**Plasmodium falciparum PF3D7_0404700 (Dipeptidyl peptidase 1)**

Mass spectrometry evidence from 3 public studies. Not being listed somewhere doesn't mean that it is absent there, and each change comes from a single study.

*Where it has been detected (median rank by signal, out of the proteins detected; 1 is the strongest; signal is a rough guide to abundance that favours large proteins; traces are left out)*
  gametocytes | #1400 of 4300 (1 study)
  cultured cells (Plasmodium falciparum with Homo sapiens) | #1100 of 2500 (1 study)
  cultured cells | #2100 of 3800 (2 studies, 1400 to 2700)